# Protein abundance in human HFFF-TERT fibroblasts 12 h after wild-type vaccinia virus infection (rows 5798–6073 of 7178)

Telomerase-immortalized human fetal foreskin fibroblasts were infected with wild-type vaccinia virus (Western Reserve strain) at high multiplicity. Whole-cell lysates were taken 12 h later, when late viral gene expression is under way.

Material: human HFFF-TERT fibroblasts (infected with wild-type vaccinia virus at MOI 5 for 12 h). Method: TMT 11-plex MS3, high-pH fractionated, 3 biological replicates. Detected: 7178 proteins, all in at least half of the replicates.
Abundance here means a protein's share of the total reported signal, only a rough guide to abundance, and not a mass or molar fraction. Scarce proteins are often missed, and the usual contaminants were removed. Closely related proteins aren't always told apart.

| rank | gene | protein id | protein | organism | abundance (ppm) |
| --- | --- | --- | --- | --- | --- |
| 5798 | RDH13 | Q8NBN7 | Retinol dehydrogenase 13 | Homo sapiens | 18 |
| 5799 | SLC6A6 | P31641 | Sodium- and chloride-dependent taurine transporter | Homo sapiens | 18 |
| 5800 | PHF1 | O43189 | PHD finger protein 1 | Homo sapiens | 18 |
| 5801 | CCDC71 | Q8IV32 | Coiled-coil domain-containing protein 71 | Homo sapiens | 18 |
| 5802 | CASP8 | Q14790 | Caspase-8 | Homo sapiens | 18 |
| 5803 | SDC4 | P31431 | Syndecan-4 | Homo sapiens | 18 |
| 5804 | IGF2 | P01344 | Insulin-like growth factor 2 | Homo sapiens | 18 |
| 5805 | IRF3 | Q14653 | Interferon regulatory factor 3 | Homo sapiens | 18 |
| 5806 | PPP1R12B | O60237 | Protein phosphatase 1 regulatory subunit 12B | Homo sapiens | 18 |
| 5807 | MTMR1 | Q13613 | Phosphatidylinositol-3-phosphate phosphatase MTMR1 | Homo sapiens | 18 |
| 5808 | BLOC1S2 | Q6QNY1 | Biogenesis of lysosome-related organelles complex 1 subunit 2 | Homo sapiens | 18 |
| 5809 | SMPD1 | P17405 | Sphingomyelin phosphodiesterase | Homo sapiens | 18 |
| 5810 | CYBRD1 | Q53TN4 | Plasma membrane ascorbate-dependent reductase CYBRD1 | Homo sapiens | 18 |
| 5811 | TRPM4 | Q8TD43 | Transient receptor potential cation channel subfamily M member 4 | Homo sapiens | 18 |
| 5812 | CACNB3 | P54284 | Voltage-dependent L-type calcium channel subunit beta-3 | Homo sapiens | 18 |
| 5813 | ZNF280D | Q6N043 | Zinc finger protein 280D | Homo sapiens | 18 |
| 5814 | LOX | P28300 | Protein-lysine 6-oxidase | Homo sapiens | 18 |
| 5815 | HTRA2 | O43464 | Serine protease HTRA2, mitochondrial | Homo sapiens | 18 |
| 5816 | CENPE | Q02224 | Centromere-associated protein E | Homo sapiens | 18 |
| 5817 | ZNF106 | Q9H2Y7 | Zinc finger protein 106 | Homo sapiens | 18 |
| 5818 | TTC38 | Q5R3I4 | Tetratricopeptide repeat protein 38 | Homo sapiens | 18 |
| 5819 | MBOAT2 | Q6ZWT7 | Membrane-bound glycerophospholipid O-acyltransferase 2 | Homo sapiens | 18 |
| 5820 | UBE2R2 | Q712K3 | Ubiquitin-conjugating enzyme E2 R2 | Homo sapiens | 18 |
| 5821 | TRIM22 | Q8IYM9 | E3 ubiquitin-protein ligase TRIM22 | Homo sapiens | 18 |
| 5822 | INPP4A | Q96PE3 | Inositol polyphosphate-4-phosphatase type I A | Homo sapiens | 18 |
| 5823 | TAPBPL | Q9BX59 | Tapasin-related protein | Homo sapiens | 18 |
| 5824 | MTG1 | Q9BT17 | Mitochondrial ribosome-associated GTPase 1 | Homo sapiens | 18 |
| 5825 | TUSC3 | Q13454 | Dolichyl-diphosphooligosaccharide--protein glycosyltransferase subunit TUSC3 | Homo sapiens | 18 |
| 5826 | PLD1 | Q13393 | Phospholipase D1 | Homo sapiens | 18 |
| 5827 | GLI2 | P10070 | Zinc finger protein GLI2 | Homo sapiens | 18 |
| 5828 | MAFK | O60675 | Transcription factor MafK | Homo sapiens | 18 |
| 5829 | RC3H1 | Q5TC82 | Roquin-1 | Homo sapiens | 18 |
| 5830 | OTUD7B | Q6GQQ9 | OTU domain-containing protein 7B | Homo sapiens | 18 |
| 5831 | RELL1 | Q8IUW5 | RELT-like protein 1 | Homo sapiens | 18 |
| 5832 | MT-CO2 | P00403 | Cytochrome c oxidase subunit 2 | Homo sapiens | 18 |
| 5833 | ZNF618 | Q5T7W0 | Zinc finger protein 618 | Homo sapiens | 18 |
| 5834 | UBE2Q2 | Q8WVN8 | Ubiquitin-conjugating enzyme E2 Q2 | Homo sapiens | 18 |
| 5835 | BCKDHA | P12694 | 2-oxoisovalerate dehydrogenase subunit alpha, mitochondrial | Homo sapiens | 18 |
| 5836 | COA6 | Q5JTJ3 | Cytochrome c oxidase assembly factor 6 homolog | Homo sapiens | 18 |
| 5837 | CEP63 | Q96MT8 | Centrosomal protein of 63 kDa | Homo sapiens | 18 |
| 5838 | ADAM15 | Q13444 | Disintegrin and metalloproteinase domain-containing protein 15 | Homo sapiens | 18 |
| 5839 | ZC3H6 | P61129 | Zinc finger CCCH domain-containing protein 6 | Homo sapiens | 18 |
| 5840 | NBEAL1 | Q6ZS30 | Neurobeachin-like protein 1 | Homo sapiens | 18 |
| 5841 | DENND4A | Q7Z401 | C-myc promoter-binding protein | Homo sapiens | 18 |
| 5842 | CHEK2 | O96017 | Serine/threonine-protein kinase Chk2 | Homo sapiens | 18 |
| 5843 | DGKE | P52429 | Diacylglycerol kinase epsilon | Homo sapiens | 18 |
| 5844 | TMEM181 | Q9P2C4 | Transmembrane protein 181 | Homo sapiens | 18 |
| 5845 | TBC1D9 | Q6ZT07 | TBC1 domain family member 9 | Homo sapiens | 18 |
| 5846 | STOML1 | Q9UBI4 | Stomatin-like protein 1 | Homo sapiens | 18 |
| 5847 | LRIF1 | Q5T3J3 | Ligand-dependent nuclear receptor-interacting factor 1 | Homo sapiens | 18 |
| 5848 | KMT2C | Q8NEZ4 | Histone-lysine N-methyltransferase 2C | Homo sapiens | 18 |
| 5849 | MOB2 | Q70IA6 | MOB kinase activator 2 | Homo sapiens | 18 |
| 5850 | NR2C2AP | Q86WQ0 | Nuclear receptor 2C2-associated protein | Homo sapiens | 18 |
| 5851 | TNIP2 | Q8NFZ5 | TNFAIP3-interacting protein 2 | Homo sapiens | 18 |
| 5852 | RAB3D | O95716 | Ras-related protein Rab-3D | Homo sapiens | 17 |
| 5853 | FERMT1 | Q9BQL6 | Fermitin family homolog 1 | Homo sapiens | 17 |
| 5854 | MRPL34 | Q9BQ48 | Large ribosomal subunit protein bL34m | Homo sapiens | 17 |
| 5855 | ZCCHC3 | Q9NUD5 | Zinc finger CCHC domain-containing protein 3 | Homo sapiens | 17 |
| 5856 | FAIM | Q9NVQ4 | Fas apoptotic inhibitory molecule 1 | Homo sapiens | 17 |
| 5857 | TSR2 | Q969E8 | Pre-rRNA-processing protein TSR2 homolog | Homo sapiens | 17 |
| 5858 | DUSP11 | O75319 | RNA/RNP complex-1-interacting phosphatase | Homo sapiens | 17 |
| 5859 | NSD1 | Q96L73 | Histone-lysine N-methyltransferase, H3 lysine-36 specific | Homo sapiens | 17 |
| 5860 | TMEM109 | Q9BVC6 | Voltage-gated monoatomic cation channel TMEM109 | Homo sapiens | 17 |
| 5861 | MED25 | Q71SY5 | Mediator of RNA polymerase II transcription subunit 25 | Homo sapiens | 17 |
| 5862 | GSE1 | Q14687 | Genetic suppressor element 1 | Homo sapiens | 17 |
| 5863 | ATP7A | Q04656 | Copper-transporting ATPase 1 | Homo sapiens | 17 |
| 5864 | GSTM4 | Q03013 | Glutathione S-transferase Mu 4 | Homo sapiens | 17 |
| 5865 | MROH1 | Q8NDA8 | Maestro heat-like repeat-containing protein family member 1 | Homo sapiens | 17 |
| 5866 | BCAM | P50895 | Basal cell adhesion molecule | Homo sapiens | 17 |
| 5867 | MBNL2 | Q5VZF2 | Muscleblind-like protein 2 | Homo sapiens | 17 |
| 5868 | KHDC4 | Q7Z7F0 | KH homology domain-containing protein 4 | Homo sapiens | 17 |
| 5869 | KAT8 | Q9H7Z6 | Histone acetyltransferase KAT8 | Homo sapiens | 17 |
| 5870 | NDUFA11 | Q86Y39 | NADH dehydrogenase [ubiquinone] 1 alpha subcomplex subunit 11 | Homo sapiens | 17 |
| 5871 | SCO1 | O75880 | Protein SCO1 homolog, mitochondrial | Homo sapiens | 17 |
| 5872 | TBC1D20 | Q96BZ9 | TBC1 domain family member 20 | Homo sapiens | 17 |
| 5873 | NISCH | Q9Y2I1 | Nischarin | Homo sapiens | 17 |
| 5874 | POLR2J | P52435 | DNA-directed RNA polymerase II subunit RPB11-a | Homo sapiens | 17 |
| 5875 | FPGT | O14772 | Fucose-1-phosphate guanylyltransferase | Homo sapiens | 17 |
| 5876 | RIN2 | Q8WYP3 | Ras and Rab interactor 2 | Homo sapiens | 17 |
| 5877 | PAN3 | Q58A45 | PAN2-PAN3 deadenylation complex subunit PAN3 | Homo sapiens | 17 |
| 5878 | SUSD5 | O60279 | Sushi domain-containing protein 5 | Homo sapiens | 17 |
| 5879 | MRPL32 | Q9BYC8 | Large ribosomal subunit protein bL32m | Homo sapiens | 17 |
| 5880 | CCDC85A | Q96PX6 | Coiled-coil domain-containing protein 85A | Homo sapiens | 17 |
| 5881 | SNX14 | Q9Y5W7 | Sorting nexin-14 | Homo sapiens | 17 |
| 5882 | METTL5 | Q9NRN9 | rRNA N(6)-adenosine-methyltransferase METTL5 | Homo sapiens | 17 |
| 5883 | FOSB | P53539 | Protein FosB | Homo sapiens | 17 |
| 5884 | NSMAF | Q92636 | Protein FAN | Homo sapiens | 17 |
| 5885 | DPY19L4 | Q7Z388 | Probable C-mannosyltransferase DPY19L4 | Homo sapiens | 17 |
| 5886 | RIC8B | Q9NVN3 | Chaperone Ric-8B | Homo sapiens | 17 |
| 5887 | LENG8 | Q96PV6 | Leukocyte receptor cluster member 8 | Homo sapiens | 17 |
| 5888 | CMTM3 | Q96MX0 | CKLF-like MARVEL transmembrane domain-containing protein 3 | Homo sapiens | 17 |
| 5889 | TLL2 | Q9Y6L7 | Tolloid-like protein 2 | Homo sapiens | 17 |
| 5890 | USP20 | Q9Y2K6 | Ubiquitin carboxyl-terminal hydrolase 20 | Homo sapiens | 17 |
| 5891 | APBA1 | Q02410 | Amyloid-beta A4 precursor protein-binding family A member 1 | Homo sapiens | 17 |
| 5892 | KDM5B | Q9UGL1 | Lysine-specific demethylase 5B | Homo sapiens | 17 |
| 5893 | ZMAT5 | Q9UDW3 | Zinc finger matrin-type protein 5 | Homo sapiens | 17 |
| 5894 | MINDY3 | Q9H8M7 | Ubiquitin carboxyl-terminal hydrolase MINDY-3 | Homo sapiens | 17 |
| 5895 | C1orf50 | Q9BV19 | Uncharacterized protein C1orf50 | Homo sapiens | 17 |
| 5896 | F2R | P25116 | Proteinase-activated receptor 1 | Homo sapiens | 17 |
| 5897 | SHC3 | Q92529 | SHC-transforming protein 3 | Homo sapiens | 17 |
| 5898 | BRF1 | Q92994 | Transcription factor IIIB 90 kDa subunit | Homo sapiens | 17 |
| 5899 | POLI | Q9UNA4 | DNA polymerase iota | Homo sapiens | 17 |
| 5900 | RPGRIP1L | Q68CZ1 | Protein fantom | Homo sapiens | 17 |
| 5901 | RNF114 | Q9Y508 | E3 ubiquitin-protein ligase RNF114 | Homo sapiens | 17 |
| 5902 | AFF1 | P51825 | AF4/FMR2 family member 1 | Homo sapiens | 17 |
| 5903 | EXOSC6 | Q5RKV6 | Exosome complex component MTR3 | Homo sapiens | 17 |
| 5904 | ABT1 | Q9ULW3 | Activator of basal transcription 1 | Homo sapiens | 17 |
| 5905 | RASSF1 | Q9NS23 | Ras association domain-containing protein 1 | Homo sapiens | 17 |
| 5906 | IGSF8 | Q969P0 | Immunoglobulin superfamily member 8 | Homo sapiens | 17 |
| 5907 | MED13L | Q71F56 | Mediator of RNA polymerase II transcription subunit 13-like | Homo sapiens | 17 |
| 5908 | EARS2 | Q5JPH6 | Nondiscriminating glutamyl-tRNA synthetase EARS2, mitochondrial | Homo sapiens | 17 |
| 5909 | EPHA5 | P54756 | Ephrin type-A receptor 5 | Homo sapiens | 17 |
| 5910 | NCDN | Q9UBB6 | Neurochondrin | Homo sapiens | 17 |
| 5911 | GTF3A | Q92664 | Transcription factor IIIA | Homo sapiens | 17 |
| 5912 | LIN7A | O14910 | Protein lin-7 homolog A | Homo sapiens | 17 |
| 5913 | RALGAPA2 | Q2PPJ7 | Ral GTPase-activating protein subunit alpha-2 | Homo sapiens | 17 |
| 5914 | CTNNAL1 | Q9UBT7 | Alpha-catulin | Homo sapiens | 17 |
| 5915 | GAN | Q9H2C0 | Gigaxonin | Homo sapiens | 17 |
| 5916 | HEATR6 | Q6AI08 | HEAT repeat-containing protein 6 | Homo sapiens | 17 |
| 5917 | BET1 | O15155 | BET1 homolog | Homo sapiens | 17 |
| 5918 | ZBTB1 | Q9Y2K1 | Zinc finger and BTB domain-containing protein 1 | Homo sapiens | 17 |
| 5919 | SOCS2 | O14508 | Suppressor of cytokine signaling 2 | Homo sapiens | 17 |
| 5920 | ZNF131 | P52739 | Zinc finger protein 131 | Homo sapiens | 17 |
| 5921 | KMT2E | Q8IZD2 | Inactive histone-lysine N-methyltransferase 2E | Homo sapiens | 17 |
| 5922 | NADSYN1 | Q6IA69 | Glutamine-dependent NAD(+) synthetase | Homo sapiens | 17 |
| 5923 | LDAF1 | Q96B96 | Lipid droplet assembly factor 1 | Homo sapiens | 17 |
| 5924 | GPR108 | Q9NPR9 | Protein GPR108 | Homo sapiens | 17 |
| 5925 | PRR5L | Q6MZQ0 | Proline-rich protein 5-like | Homo sapiens | 16 |
| 5926 | TWSG1 | Q9GZX9 | Twisted gastrulation protein homolog 1 | Homo sapiens | 16 |
| 5927 | PTGR2 | Q8N8N7 | Prostaglandin reductase 2 | Homo sapiens | 16 |
| 5928 | CHCHD7 | Q9BUK0 | Coiled-coil-helix-coiled-coil-helix domain-containing protein 7 | Homo sapiens | 16 |
| 5929 | TIMP2 | P16035 | Metalloproteinase inhibitor 2 | Homo sapiens | 16 |
| 5930 | TNKS | O95271 | Poly [ADP-ribose] polymerase tankyrase-1 | Homo sapiens | 16 |
| 5931 | TIMM8B | Q9Y5J9 | Mitochondrial import inner membrane translocase subunit Tim8 B | Homo sapiens | 16 |
| 5932 | OPG045 | P24356 | Apoptosis regulator OPG045 | Vaccinia virus | 16 |
| 5933 | RGS19 | P49795 | Regulator of G-protein signaling 19 | Homo sapiens | 16 |
| 5934 | CMSS1 | Q9BQ75 | Protein CMSS1 | Homo sapiens | 16 |
| 5935 | CCDC117 | Q8IWD4 | Coiled-coil domain-containing protein 117 | Homo sapiens | 16 |
| 5936 | MID2 | Q9UJV3 | Probable E3 ubiquitin-protein ligase MID2 | Homo sapiens | 16 |
| 5937 | CORO2B | Q9UQ03 | Coronin-2B | Homo sapiens | 16 |
| 5938 | SNX11 | Q9Y5W9 | Sorting nexin-11 | Homo sapiens | 16 |
| 5939 | GYPC | P04921 | Glycophorin-C | Homo sapiens | 16 |
| 5940 | STX16 | O14662 | Syntaxin-16 | Homo sapiens | 16 |
| 5941 | PDE6D | O43924 | Retinal rod rhodopsin-sensitive cGMP 3',5'-cyclic phosphodiesterase subunit delta | Homo sapiens | 16 |
| 5942 | SRXN1 | Q9BYN0 | Sulfiredoxin-1 | Homo sapiens | 16 |
| 5943 | CEP135 | Q66GS9 | Centrosomal protein of 135 kDa | Homo sapiens | 16 |
| 5944 | CCNL1 | Q9UK58 | Cyclin-L1 | Homo sapiens | 16 |
| 5945 | ENOSF1 | Q7L5Y1 | Mitochondrial enolase superfamily member 1 | Homo sapiens | 16 |
| 5946 | CHTF18 | Q8WVB6 | Chromosome transmission fidelity protein 18 homolog | Homo sapiens | 16 |
| 5947 | GPR180 | Q86V85 | Integral membrane protein GPR180 | Homo sapiens | 16 |
| 5948 | MED7 | O43513 | Mediator of RNA polymerase II transcription subunit 7 | Homo sapiens | 16 |
| 5949 | BAP1 | Q92560 | Ubiquitin carboxyl-terminal hydrolase BAP1 | Homo sapiens | 16 |
| 5950 | UQCC1 | Q9NVA1 | Ubiquinol-cytochrome c reductase complex assembly factor 1 | Homo sapiens | 16 |
| 5951 | GREM2 | Q9H772 | Gremlin-2 | Homo sapiens | 16 |
| 5952 | CCDC59 | Q9P031 | Thyroid transcription factor 1-associated protein 26 | Homo sapiens | 16 |
| 5953 | TK2 | O00142 | Thymidine kinase 2, mitochondrial | Homo sapiens | 16 |
| 5954 | GPRASP2 | Q96D09 | G-protein coupled receptor-associated sorting protein 2 | Homo sapiens | 16 |
| 5955 | LMBRD2 | Q68DH5 | G-protein coupled receptor-associated protein LMBRD2 | Homo sapiens | 16 |
| 5956 | SGSM3 | Q96HU1 | Small G protein signaling modulator 3 | Homo sapiens | 16 |
| 5957 | SIRT6 | Q8N6T7 | NAD-dependent protein deacylase sirtuin-6 | Homo sapiens | 16 |
| 5958 | ZNF407 | Q9C0G0 | Zinc finger protein 407 | Homo sapiens | 16 |
| 5959 | KIF16B | Q96L93 | Kinesin-like protein KIF16B | Homo sapiens | 16 |
| 5960 | JUND | P17535 | Transcription factor JunD | Homo sapiens | 16 |
| 5961 | MRPS21 | P82921 | Small ribosomal subunit protein bS21m | Homo sapiens | 16 |
| 5962 | MTARC2 | Q969Z3 | Mitochondrial amidoxime reducing component 2 | Homo sapiens | 16 |
| 5963 | VACWR199 | Q01222 | Ankyrin repeat protein B19 | Vaccinia virus | 16 |
| 5964 | ZDHHC5 | Q9C0B5 | Palmitoyltransferase ZDHHC5 | Homo sapiens | 16 |
| 5965 | FNBP1L | Q5T0N5 | Formin-binding protein 1-like | Homo sapiens | 16 |
| 5966 | NKAP | Q8N5F7 | NF-kappa-B-activating protein | Homo sapiens | 16 |
| 5967 | KCTD21 | Q4G0X4 | BTB/POZ domain-containing protein KCTD21 | Homo sapiens | 16 |
| 5968 | SLC30A6 | Q6NXT4 | Zinc transporter 6 | Homo sapiens | 16 |
| 5969 | VMA12 | Q8N511 | Vacuolar ATPase assembly protein VMA12 | Homo sapiens | 16 |
| 5970 | CLIC6 | Q96NY7 | Chloride intracellular channel protein 6 | Homo sapiens | 16 |
| 5971 | KEAP1 | Q14145 | Kelch-like ECH-associated protein 1 | Homo sapiens | 16 |
| 5972 | APLP2 | Q06481 | Amyloid beta precursor like protein 2 | Homo sapiens | 16 |
| 5973 | ZER1 | Q7Z7L7 | Protein zer-1 homolog | Homo sapiens | 16 |
| 5974 | GPN3 | Q9UHW5 | GPN-loop GTPase 3 | Homo sapiens | 16 |
| 5975 | TAF5 | Q15542 | Transcription initiation factor TFIID subunit 5 | Homo sapiens | 16 |
| 5976 | CSNK1D | P48730 | Casein kinase I isoform delta | Homo sapiens | 16 |
| 5977 | MRNIP | Q6NTE8 | MRN complex-interacting protein | Homo sapiens | 16 |
| 5978 | E2F3 | O00716 | Transcription factor E2F3 | Homo sapiens | 16 |
| 5979 | PTDSS1 | P48651 | Phosphatidylserine synthase 1 | Homo sapiens | 16 |
| 5980 | R3HCC1L | Q7Z5L2 | Coiled-coil domain-containing protein R3HCC1L | Homo sapiens | 16 |
| 5981 | SP110 | Q9HB58 | Sp110 nuclear body protein | Homo sapiens | 16 |
| 5982 | DENND2A | Q9ULE3 | DENN domain-containing protein 2A | Homo sapiens | 16 |
| 5983 | FAM76A | Q8TAV0 | Protein FAM76A | Homo sapiens | 16 |
| 5984 | PRICKLE2 | Q7Z3G6 | Prickle-like protein 2 | Homo sapiens | 16 |
| 5985 | UBL3 | O95164 | Ubiquitin-like protein 3 | Homo sapiens | 16 |
| 5986 | ZCCHC7 | Q8N3Z6 | Zinc finger CCHC domain-containing protein 7 | Homo sapiens | 16 |
| 5987 | DXO | O77932 | Decapping and exoribonuclease protein | Homo sapiens | 16 |
| 5988 | GPATCH2L | Q9NWQ4 | G patch domain-containing protein 2-like | Homo sapiens | 16 |
| 5989 | ING2 | Q9H160 | Inhibitor of growth protein 2 | Homo sapiens | 16 |
| 5990 | TTYH3 | Q9C0H2 | Protein tweety homolog 3 | Homo sapiens | 16 |
| 5991 | ECM1 | Q16610 | Extracellular matrix protein 1 | Homo sapiens | 16 |
| 5992 | SIAH1 | Q8IUQ4 | E3 ubiquitin-protein ligase SIAH1 | Homo sapiens | 16 |
| 5993 | TMUB1 | Q9BVT8 | Transmembrane and ubiquitin-like domain-containing protein 1 | Homo sapiens | 16 |
| 5994 | MAD2L1 | Q13257 | Mitotic spindle assembly checkpoint protein MAD2A | Homo sapiens | 16 |
| 5995 | ATN1 | P54259 | Atrophin-1 | Homo sapiens | 16 |
| 5996 | PLP2 | Q04941 | Proteolipid protein 2 | Homo sapiens | 16 |
| 5997 | WDR19 | Q8NEZ3 | WD repeat-containing protein 19 | Homo sapiens | 16 |
| 5998 | NUDT2 | P50583 | Bis(5'-nucleosyl)-tetraphosphatase [asymmetrical] | Homo sapiens | 16 |
| 5999 | TARS2 | Q9BW92 | Threonine--tRNA ligase, mitochondrial | Homo sapiens | 16 |
| 6000 | MEGF8 | Q7Z7M0 | Multiple epidermal growth factor-like domains protein 8 | Homo sapiens | 15 |
| 6001 | SLC30A7 | Q8NEW0 | Zinc transporter 7 | Homo sapiens | 15 |
| 6002 | ZC3H12C | Q9C0D7 | Probable ribonuclease ZC3H12C | Homo sapiens | 15 |
| 6003 | SLC35E1 | Q96K37 | Solute carrier family 35 member E1 | Homo sapiens | 15 |
| 6004 | ZKSCAN1 | P17029 | Zinc finger protein with KRAB and SCAN domains 1 | Homo sapiens | 15 |
| 6005 | KIFC3 | Q9BVG8 | Kinesin-like protein KIFC3 | Homo sapiens | 15 |
| 6006 | BUD23 | O43709 | 18S rRNA (guanine-N(7))-methyltransferase | Homo sapiens | 15 |
| 6007 | TRIAP1 | O43715 | TP53-regulated inhibitor of apoptosis 1 | Homo sapiens | 15 |
| 6008 | LPCAT1 | Q8NF37 | Lysophosphatidylcholine acyltransferase 1 | Homo sapiens | 15 |
| 6009 | TNFRSF11B | O00300 | Tumor necrosis factor receptor superfamily member 11B | Homo sapiens | 15 |
| 6010 | TRAPPC1 | Q9Y5R8 | Trafficking protein particle complex subunit 1 | Homo sapiens | 15 |
| 6011 | GINS4 | Q9BRT9 | DNA replication complex GINS protein SLD5 | Homo sapiens | 15 |
| 6012 | APBA2 | Q99767 | Amyloid-beta A4 precursor protein-binding family A member 2 | Homo sapiens | 15 |
| 6013 | COMMD7 | Q86VX2 | COMM domain-containing protein 7 | Homo sapiens | 15 |
| 6014 | RAB8B | Q92930 | Ras-related protein Rab-8B | Homo sapiens | 15 |
| 6015 | POLE3 | Q9NRF9 | DNA polymerase epsilon subunit 3 | Homo sapiens | 15 |
| 6016 | PHLDA2 | Q53GA4 | Pleckstrin homology-like domain family A member 2 | Homo sapiens | 15 |
| 6017 | MT-ND1 | P03886 | NADH-ubiquinone oxidoreductase chain 1 | Homo sapiens | 15 |
| 6018 | HYI | Q5T013 | Putative hydroxypyruvate isomerase | Homo sapiens | 15 |
| 6019 | SGIP1 | Q9BQI5 | SH3-containing GRB2-like protein 3-interacting protein 1 | Homo sapiens | 15 |
| 6020 | SLIT2 | O94813 | Slit homolog 2 protein | Homo sapiens | 15 |
| 6021 | POLR3C | Q9BUI4 | DNA-directed RNA polymerase III subunit RPC3 | Homo sapiens | 15 |
| 6022 | CDK5RAP1 | Q96SZ6 | Mitochondrial tRNA methylthiotransferase CDK5RAP1 | Homo sapiens | 15 |
| 6023 | PTPRA | P18433 | Receptor-type tyrosine-protein phosphatase alpha | Homo sapiens | 15 |
| 6024 | QSER1 | Q2KHR3 | Glutamine and serine-rich protein 1 | Homo sapiens | 15 |
| 6025 | RBMX2 | Q9Y388 | RNA-binding motif protein, X-linked 2 | Homo sapiens | 15 |
| 6026 | IFIH1 | Q9BYX4 | Interferon-induced helicase C domain-containing protein 1 | Homo sapiens | 15 |
| 6027 | COPRS | Q9NQ92 | Coordinator of PRMT5 and differentiation stimulator | Homo sapiens | 15 |
| 6028 | MRPL47 | Q9HD33 | Large ribosomal subunit protein uL29m | Homo sapiens | 15 |
| 6029 | NEB | P20929 | Nebulin | Homo sapiens | 15 |
| 6030 | FAM98C | Q17RN3 | Protein FAM98C | Homo sapiens | 15 |
| 6031 | C1orf122 | Q6ZSJ8 | Uncharacterized protein C1orf122 | Homo sapiens | 15 |
| 6032 | PDCD2 | Q16342 | Programmed cell death protein 2 | Homo sapiens | 15 |
| 6033 | MED28 | Q9H204 | Mediator of RNA polymerase II transcription subunit 28 | Homo sapiens | 15 |
| 6034 | FGFR1OP2 | Q9NVK5 | FGFR1 oncogene partner 2 | Homo sapiens | 15 |
| 6035 | ALKBH3 | Q96Q83 | Alpha-ketoglutarate-dependent dioxygenase alkB homolog 3 | Homo sapiens | 15 |
| 6036 | WDTC1 | Q8N5D0 | WD and tetratricopeptide repeats protein 1 | Homo sapiens | 15 |
| 6037 | FAM32A | Q9Y421 | Protein FAM32A | Homo sapiens | 15 |
| 6038 | ALKBH1 | Q13686 | Nucleic acid dioxygenase ALKBH1 | Homo sapiens | 15 |
| 6039 | PSTPIP2 | Q9H939 | Proline-serine-threonine phosphatase-interacting protein 2 | Homo sapiens | 15 |
| 6040 | RIT1 | Q92963 | GTP-binding protein Rit1 | Homo sapiens | 15 |
| 6041 | RYBP | Q8N488 | RING1 and YY1-binding protein | Homo sapiens | 15 |
| 6042 | RHBDD2 | Q6NTF9 | Rhomboid domain-containing protein 2 | Homo sapiens | 15 |
| 6043 | MAML1 | Q92585 | Mastermind-like protein 1 | Homo sapiens | 15 |
| 6044 | RETREG2 | Q8NC44 | Reticulophagy regulator 2 | Homo sapiens | 15 |
| 6045 | C4B | P0C0L5 | Complement C4-B | Homo sapiens | 15 |
| 6046 | PPP1R14B | Q96C90 | Protein phosphatase 1 regulatory subunit 14B | Homo sapiens | 15 |
| 6047 | SP4 | Q02446 | Transcription factor Sp4 | Homo sapiens | 15 |
| 6048 | UBE2J2 | Q8N2K1 | Ubiquitin-conjugating enzyme E2 J2 | Homo sapiens | 15 |
| 6049 | DGKD | Q16760 | Diacylglycerol kinase delta | Homo sapiens | 15 |
| 6050 | WDR81 | Q562E7 | WD repeat-containing protein 81 | Homo sapiens | 15 |
| 6051 | UBAC1 | Q9BSL1 | Ubiquitin-associated domain-containing protein 1 | Homo sapiens | 15 |
| 6052 | PBX1 | P40424 | Pre-B-cell leukemia transcription factor 1 | Homo sapiens | 15 |
| 6053 | B3GALNT2 | Q8NCR0 | UDP-GalNAc:beta-1,3-N-acetylgalactosaminyltransferase 2 | Homo sapiens | 15 |
| 6054 | MPHOSPH9 | Q99550 | M-phase phosphoprotein 9 | Homo sapiens | 15 |
| 6055 | OXSM | Q9NWU1 | 3-oxoacyl-[acyl-carrier-protein] synthase, mitochondrial | Homo sapiens | 15 |
| 6056 | PLEKHG2 | Q9H7P9 | Pleckstrin homology domain-containing family G member 2 | Homo sapiens | 15 |
| 6057 | ENTPD5 | O75356 | Nucleoside diphosphate phosphatase ENTPD5 | Homo sapiens | 15 |
| 6058 | MAP3K3 | Q99759 | Mitogen-activated protein kinase kinase kinase 3 | Homo sapiens | 15 |
| 6059 | TMEM65 | Q6PI78 | Transmembrane protein 65 | Homo sapiens | 15 |
| 6060 | RALGAPB | Q86X10 | Ral GTPase-activating protein subunit beta | Homo sapiens | 15 |
| 6061 | RUNX3 | Q13761 | Runt-related transcription factor 3 | Homo sapiens | 15 |
| 6062 | TTC33 | Q6PID6 | Tetratricopeptide repeat protein 33 | Homo sapiens | 15 |
| 6063 | FAM3A | P98173 | Protein FAM3A | Homo sapiens | 15 |
| 6064 | COL5A3 | P25940 | Collagen alpha-3(V) chain | Homo sapiens | 15 |
| 6065 | RIGI | O95786 | Antiviral innate immune response receptor RIG-I | Homo sapiens | 15 |
| 6066 | LMF1 | Q96S06 | Lipase maturation factor 1 | Homo sapiens | 15 |
| 6067 | NEPRO | Q6NW34 | Nucleolus and neural progenitor protein | Homo sapiens | 15 |
| 6068 | CCDC82 | Q8N4S0 | Coiled-coil domain-containing protein 82 | Homo sapiens | 15 |
| 6069 | TMCO4 | Q5TGY1 | Transmembrane and coiled-coil domain-containing protein 4 | Homo sapiens | 15 |
| 6070 | RBKS | Q9H477 | Ribokinase | Homo sapiens | 15 |
| 6071 | MTHFSD | Q2M296 | Methenyltetrahydrofolate synthase domain-containing protein | Homo sapiens | 15 |
| 6072 | CLUAP1 | Q96AJ1 | Clusterin-associated protein 1 | Homo sapiens | 15 |
| 6073 | CDCA2 | Q69YH5 | Cell division cycle-associated protein 2 | Homo sapiens | 15 |